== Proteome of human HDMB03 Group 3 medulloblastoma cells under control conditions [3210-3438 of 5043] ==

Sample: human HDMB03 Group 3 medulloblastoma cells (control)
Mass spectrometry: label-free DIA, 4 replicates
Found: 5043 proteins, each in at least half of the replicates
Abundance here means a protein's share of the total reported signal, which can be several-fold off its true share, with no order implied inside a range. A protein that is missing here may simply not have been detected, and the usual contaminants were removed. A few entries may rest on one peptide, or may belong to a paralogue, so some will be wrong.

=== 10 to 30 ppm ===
ABCB7 (Iron-sulfur clusters transporter ABCB7, mitochondrial) [O75027]; ABRAXAS2 (BRISC complex subunit Abraxas 2) [Q15018]; ACAA1 (3-ketoacyl-CoA thiolase, peroxisomal) [P09110]; ACOX1 (Peroxisomal acyl-coenzyme A oxidase 1) [Q15067]; ACSS1 (Acetyl-coenzyme A synthetase 2-like, mitochondrial) [Q9NUB1]; ADPRS (ADP-ribosylhydrolase ARH3) [Q9NX46]; ANAPC4 (Anaphase-promoting complex subunit 4) [Q9UJX5]; AP3M1 (AP-3 complex subunit mu-1) [Q9Y2T2]; ARHGAP1 (Rho GTPase-activating protein 1) [Q07960]; ARHGAP17 (Rho GTPase-activating protein 17) [Q68EM7]; ARL6 (ADP-ribosylation factor-like protein 6) [Q9H0F7]; ARMT1 (Damage-control phosphatase ARMT1) [Q9H993]; ATP6V1H (V-type proton ATPase subunit H) [Q9UI12]; ATXN2 (Ataxin-2) [Q99700]; B2M (Beta-2-microglobulin) [P61769]; BABAM2 (BRISC and BRCA1-A complex member 2) [Q9NXR7]; BIN1 (Myc box-dependent-interacting protein 1) [O00499]; BRD7 (Bromodomain-containing protein 7) [Q9NPI1].
BUB1B (Mitotic checkpoint serine/threonine-protein kinase BUB1 beta) [O60566]; C12orf57 (Protein C10) [Q99622]; C18orf21 (UPF0711 protein C18orf21) [Q32NC0]; C1orf52 (UPF0690 protein C1orf52) [Q8N6N3]; C5orf24 (UPF0461 protein C5orf24) [Q7Z6I8]; C9orf78 (Splicing factor C9orf78) [Q9NZ63]; CACTIN (Splicing factor Cactin) [Q8WUQ7]; CARS1 (Cysteine--tRNA ligase, cytoplasmic) [P49589]; CASP3 (Caspase-3) [P42574]; CASTOR2 (Cytosolic arginine sensor for mTORC1 subunit 2) [A6NHX0]; CASZ1 (Zinc finger protein castor homolog 1) [Q86V15]; CCNB1 (G2/mitotic-specific cyclin-B1) [P14635]; CCNT1 (Cyclin-T1) [O60563]; CDC26 (Anaphase-promoting complex subunit CDC26) [Q8NHZ8]; CDC42EP4 (Cdc42 effector protein 4) [Q9H3Q1]; CDK4 (Cyclin-dependent kinase 4) [P11802]; CDK5RAP1 (Mitochondrial tRNA methylthiotransferase CDK5RAP1) [Q96SZ6]; CDKN2AIP (CDKN2A-interacting protein) [Q9NXV6].
CENPB (Major centromere autoantigen B) [P07199]; CEP170 (Centrosomal protein of 170 kDa) [Q5SW79]; CHAC2 (Glutathione-specific gamma-glutamylcyclotransferase 2) [Q8WUX2]; CHCHD6 (MICOS complex subunit MIC25) [Q9BRQ6]; CHD8 (Chromodomain-helicase-DNA-binding protein 8) [Q9HCK8]; CHEK2 (Serine/threonine-protein kinase Chk2) [O96017]; CKAP2 (Cytoskeleton-associated protein 2) [Q8WWK9]; CMC2 (COX assembly mitochondrial protein 2 homolog) [Q9NRP2]; CNN2 (Calponin-2) [Q99439]; COPRS (Coordinator of PRMT5 and differentiation stimulator) [Q9NQ92]; CORO7 (Coronin-7) [P57737]; CTSL (Procathepsin L) [P07711]; CUL5 (Cullin-5) [Q93034]; CXorf58 (Uncharacterized protein CXorf58) [Q96LI9]; DBR1 (Lariat debranching enzyme) [Q9UK59]; DBT (Lipoamide acyltransferase component of branched-chain alpha-keto acid dehydrogenase complex, mitochondrial) [P11182]; DCPS (m7GpppX diphosphatase) [Q96C86]; DCTN5 (Dynactin subunit 5) [Q9BTE1].
DDB2 (DNA damage-binding protein 2) [Q92466]; DHX38 (Pre-mRNA-splicing factor ATP-dependent RNA helicase PRP16) [Q92620]; DHX8 (ATP-dependent RNA helicase DHX8) [Q14562]; DIAPH1 (Protein diaphanous homolog 1) [O60610]; DIS3L2 (DIS3-like exonuclease 2) [Q8IYB7]; DLGAP5 (Disks large-associated protein 5) [Q15398]; DNAAF10 (Dynein axonemal assembly factor 10) [Q96MX6]; DNAJC3 (DnaJ homolog subfamily C member 3) [Q13217]; DSG2 (Desmoglein-2) [Q14126]; DUS1L (tRNA-dihydrouridine(16/17) synthase [NAD(P)(+)]-like) [Q6P1R4]; ECSIT (Evolutionarily conserved signaling intermediate in Toll pathway, mitochondrial) [Q9BQ95]; EIF1AD (Probable RNA-binding protein EIF1AD) [Q8N9N8]; EIF2D (Eukaryotic translation initiation factor 2D) [P41214]; ELMO1 (Engulfment and cell motility protein 1) [Q92556]; EMC7 (Endoplasmic reticulum membrane protein complex subunit 7) [Q9NPA0]; EPHX1 (Epoxide hydrolase 1) [P07099]; EPS15 (Epidermal growth factor receptor substrate 15) [P42566]; EPS15L1 (Epidermal growth factor receptor substrate 15-like 1) [Q9UBC2].
ERAP1 (Endoplasmic reticulum aminopeptidase 1) [Q9NZ08]; ERCC2 (General transcription and DNA repair factor IIH helicase subunit XPD) [P18074]; ERCC3 (General transcription and DNA repair factor IIH helicase/translocase subunit XPB) [P19447]; EXOC5 (Exocyst complex component 5) [O00471]; FAM3C (Protein FAM3C) [Q92520]; FAR1 (Fatty acyl-CoA reductase 1) [Q8WVX9]; FBXO7 (F-box only protein 7) [Q9Y3I1]; FERMT2 (Fermitin family homolog 2) [Q96AC1]; GARRE1 (Granule associated Rac and RHOG effector protein 1) [O15063]; GATM (Glycine amidinotransferase, mitochondrial) [P50440]; GEMIN6 (Gem-associated protein 6) [Q8WXD5]; GET4 (Golgi to ER traffic protein 4 homolog) [Q7L5D6]; GINS2 (DNA replication complex GINS protein PSF2) [Q9Y248]; GIPC1 (PDZ domain-containing protein GIPC1) [O14908]; GK (Glycerol kinase) [P32189]; GMPPB (Mannose-1-phosphate guanylyltransferase catalytic subunit beta) [Q9Y5P6]; GOLPH3L (Golgi phosphoprotein 3-like) [Q9H4A5]; GPSM1 (G-protein-signaling modulator 1) [Q86YR5].
GRK2 (Beta-adrenergic receptor kinase 1) [P25098]; GRPEL2 (GrpE protein homolog 2, mitochondrial) [Q8TAA5]; GTF2B (Transcription initiation factor IIB) [Q00403]; HDAC1 (Histone deacetylase 1) [Q13547]; HPF1 (Histone PARylation factor 1) [Q9NWY4]; HSP90AB4P (Putative heat shock protein HSP 90-beta 4) [Q58FF6]; IDH3G (Isocitrate dehydrogenase [NAD] subunit gamma, mitochondrial) [P51553]; IFRD2 (Interferon-related developmental regulator 2) [Q12894]; IMPACT (Protein IMPACT) [Q9P2X3]; INF2 (Inverted formin-2) [Q27J81]; INTS11 (Integrator complex subunit 11) [Q5TA45]; KAT7 (Histone acetyltransferase KAT7) [O95251]; KDM2B (Lysine-specific demethylase 2B) [Q8NHM5]; KIAA0586 (Protein TALPID3) [Q9BVV6]; KIF23 (Kinesin-like protein KIF23) [Q02241]; KPNA1 (Importin subunit alpha-5) [P52294]; LAGE3 (EKC/KEOPS complex subunit LAGE3) [Q14657]; LANCL2 (LanC-like protein 2) [Q9NS86].
LASP1 (LIM and SH3 domain protein 1) [Q14847]; LEMD3 (Inner nuclear membrane protein Man1) [Q9Y2U8]; LRWD1 (Leucine-rich repeat and WD repeat-containing protein 1) [Q9UFC0]; MAB21L1 (Putative nucleotidyltransferase MAB21L1) [Q13394]; MARCHF5 (E3 ubiquitin-protein ligase MARCHF5) [Q9NX47]; MBNL1 (Muscleblind-like protein 1) [Q9NR56]; MCRIP1 (Mapk-regulated corepressor-interacting protein 1) [C9JLW8]; METTL16 (RNA N(6)-adenosine-methyltransferase METTL16) [Q86W50]; MFN2 (Mitofusin-2) [O95140]; MGME1 (Mitochondrial genome maintenance exonuclease 1) [Q9BQP7]; MGMT (Methylated-DNA--protein-cysteine methyltransferase) [P16455]; MIEF1 (Mitochondrial ribosome and complex I assembly factor AltMIEF1) [L0R8F8]; MMAB (Corrinoid adenosyltransferase MMAB) [Q96EY8]; MORF4L1 (Mortality factor 4-like protein 1) [Q9UBU8]; MRI1 (Methylthioribose-1-phosphate isomerase) [Q9BV20]; MTARC1 (Mitochondrial amidoxime-reducing component 1) [Q5VT66]; MTR (Methionine synthase) [Q99707]; MZT2B (Mitotic-spindle organizing protein 2B) [Q6NZ67].
NAF1 (H/ACA ribonucleoprotein complex non-core subunit NAF1) [Q96HR8]; NCK1 (SH2/SH3 adapter protein NCK1) [P16333]; NCS1 (Neuronal calcium sensor 1) [P62166]; NEMP1 (Nuclear envelope integral membrane protein 1) [O14524]; NFASC (Neurofascin) [O94856]; NFU1 (NFU1 iron-sulfur cluster scaffold homolog, mitochondrial) [Q9UMS0]; NME4 (Nucleoside diphosphate kinase, mitochondrial) [O00746]; NOA1 (Nitric oxide-associated protein 1) [Q8NC60]; NRCAM (Neuronal cell adhesion molecule) [Q92823]; NSMCE1 (Non-structural maintenance of chromosomes element 1 homolog) [Q8WV22]; NSMCE4A (Non-structural maintenance of chromosomes element 4 homolog A) [Q9NXX6]; NSRP1 (Nuclear speckle splicing regulatory protein 1) [Q9H0G5]; NSUN4 (5-cytosine rRNA methyltransferase NSUN4) [Q96CB9]; NT5C3A (Cytosolic 5'-nucleotidase 3A) [Q9H0P0]; NT5DC3 (5'-nucleotidase domain-containing protein 3) [Q86UY8]; NUBP1 (Cytosolic Fe-S cluster assembly factor NUBP1) [P53384]; PARP2 (Poly [ADP-ribose] polymerase 2) [Q9UGN5]; PATL1 (Protein PAT1 homolog 1) [Q86TB9].
PDF (Peptide deformylase, mitochondrial) [Q9HBH1]; PFKFB3 (6-phosphofructo-2-kinase/fructose-2,6-bisphosphatase 3) [Q16875]; PHAX (Phosphorylated adapter RNA export protein) [Q9H814]; PIH1D1 (PIH1 domain-containing protein 1) [Q9NWS0]; PLIN3 (Perilipin-3) [O60664]; POGLUT1 (Protein O-glucosyltransferase 1) [Q8NBL1]; POLE (DNA polymerase epsilon catalytic subunit A) [Q07864]; PRRC2B (Protein PRRC2B) [Q5JSZ5]; PRUNE1 (Exopolyphosphatase PRUNE1) [Q86TP1]; PTGR2 (Prostaglandin reductase 2) [Q8N8N7]; PTP4A1 (Protein tyrosine phosphatase type IVA 1) [Q93096]; PUDP (Pseudouridine-5'-phosphatase) [Q08623]; QRSL1 (Glutamyl-tRNA(Gln) amidotransferase subunit A, mitochondrial) [Q9H0R6]; RAB9A (Ras-related protein Rab-9A) [P51151]; RAD18 (E3 ubiquitin-protein ligase RAD18) [Q9NS91]; RBFOX2/RBFOX1 (RNA binding protein fox-1 homolog 2) [O43251]; RBMXL2 (RNA-binding motif protein, X-linked-like-2) [O75526]; RDH13 (Retinol dehydrogenase 13) [Q8NBN7].
REL (Proto-oncogene c-Rel) [Q04864]; REPS1 (RalBP1-associated Eps domain-containing protein 1) [Q96D71]; RING1 (E3 ubiquitin-protein ligase RING1) [Q06587]; RIOK2 (Serine/threonine-protein kinase RIO2) [Q9BVS4]; RIOX1 (Ribosomal oxygenase 1) [Q9H6W3]; RNF185 (E3 ubiquitin-protein ligase RNF185) [Q96GF1]; RSBN1 (Lysine-specific demethylase 9) [Q5VWQ0]; RSF1 (Remodeling and spacing factor 1) [Q96T23]; RSRC2 (Arginine/serine-rich coiled-coil protein 2) [Q7L4I2]; RTL8C (Retrotransposon Gag-like protein 8C) [A6ZKI3]; RWDD4 (RWD domain-containing protein 4) [Q6NW29]; SINHCAF (SIN3-HDAC complex-associated factor) [Q9NP50]; SLC16A2 (Monocarboxylate transporter 8) [P36021]; SLC25A1 (Tricarboxylate transport protein, mitochondrial) [P53007]; SLC25A24 (Mitochondrial adenyl nucleotide antiporter SLC25A24) [Q6NUK1]; SLC30A9 (Proton-coupled zinc antiporter SLC30A9, mitochondrial) [Q6PML9]; SLC39A14 (Metal cation symporter ZIP14) [Q15043]; SLC39A6 (Zinc transporter ZIP6) [Q13433].
SLC5A6 (Sodium-dependent multivitamin transporter) [Q9Y289]; SMARCAD1 (SWI/SNF-related matrix-associated actin-dependent regulator of chromatin subfamily A containing DEAD/H box 1) [Q9H4L7]; SMYD3 (Histone-lysine N-methyltransferase SMYD3) [Q9H7B4]; SNTB2 (Beta-2-syntrophin) [Q13425]; SNUPN (Snurportin-1) [O95149]; SNX1 (Sorting nexin-1) [Q13596]; SPIN3 (Spindlin-3) [Q5JUX0]; SPON1 (Spondin-1) [Q9HCB6]; SPTBN4 (Spectrin beta chain, non-erythrocytic 4) [Q9H254]; STAG1 (Cohesin subunit SA-1) [Q8WVM7]; STEEP1 (STING ER exit protein) [Q9H5V9]; STRN (Striatin) [O43815]; SUGP1 (SURP and G-patch domain-containing protein 1) [Q8IWZ8]; SYT1 (Synaptotagmin-1) [P21579]; TAF6 (Transcription initiation factor TFIID subunit 6) [P49848]; TAF9B (Transcription initiation factor TFIID subunit 9B) [Q9HBM6]; TARS3 (Threonine--tRNA ligase 2, cytoplasmic) [A2RTX5]; TATDN3 (Deoxyribonuclease TATDN3) [Q17R31].
TCAF1 (TRPM8 channel-associated factor 1) [Q9Y4C2]; TCEAL4 (Transcription elongation factor A protein-like 4) [Q96EI5]; TCF20 (Transcription factor 20) [Q9UGU0]; TENT4B (Terminal nucleotidyltransferase 4B) [Q8NDF8]; TMED7 (Transmembrane emp24 domain-containing protein 7) [Q9Y3B3]; TMEM123 (Porimin) [Q8N131]; TMEM201 (Transmembrane protein 201) [Q5SNT2]; TMUB1 (Transmembrane and ubiquitin-like domain-containing protein 1) [Q9BVT8]; TRAPPC2L (Trafficking protein particle complex subunit 2-like protein) [Q9UL33]; TRIM72 (Tripartite motif-containing protein 72) [Q6ZMU5]; TRIP10 (Cdc42-interacting protein 4) [Q15642]; TRMT11 (tRNA (guanine(10)-N(2))-methyltransferase TRMT11) [Q7Z4G4]; TRMT2A (tRNA (uracil-5-)-methyltransferase homolog A) [Q8IZ69]; TRNT1 (CCA tRNA nucleotidyltransferase 1, mitochondrial) [Q96Q11]; TTC27 (Tetratricopeptide repeat protein 27) [Q6P3X3]; TTC4 (Tetratricopeptide repeat protein 4) [O95801]; TTF2 (Transcription termination factor 2) [Q9UNY4]; TWSG1 (Twisted gastrulation protein homolog 1) [Q9GZX9].
UBR5 (E3 ubiquitin-protein ligase UBR5) [O95071]; UNG (Uracil-DNA glycosylase) [P13051]; USP11 (Ubiquitin carboxyl-terminal hydrolase 11) [P51784]; USP3 (Ubiquitin carboxyl-terminal hydrolase 3) [Q9Y6I4]; VARS2 (Valine--tRNA ligase, mitochondrial) [Q5ST30]; VIRMA (Protein virilizer homolog) [Q69YN4]; VTI1B (Vesicle transport through interaction with t-SNAREs homolog 1B) [Q9UEU0]; WDR48 (WD repeat-containing protein 48) [Q8TAF3]; XXYLT1 (Xyloside xylosyltransferase 1) [Q8NBI6]; ZMYM3 (Zinc finger MYM-type protein 3) [Q14202]; ZNF24 (Zinc finger protein 24) [P17028]; ZNF280C (Zinc finger protein 280C) [Q8ND82]; ZNF512B (Zinc finger protein 512B) [Q96KM6].